CTHT_0019130, Oxidoreductase-like protein in Chaetomium thermophilum

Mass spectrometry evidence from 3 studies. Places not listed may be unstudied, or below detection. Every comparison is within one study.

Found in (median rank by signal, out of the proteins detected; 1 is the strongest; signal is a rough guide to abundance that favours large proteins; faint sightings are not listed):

• cultured cells: no. 1700 of 5000 (1 study)
• mycelium: no. 1800 of 3700 (1 study)

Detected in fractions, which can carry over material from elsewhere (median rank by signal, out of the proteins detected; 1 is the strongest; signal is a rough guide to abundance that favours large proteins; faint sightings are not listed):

• cultured cells, high-molecular-weight SEC fractions: no. 620 of 3000 (1 study)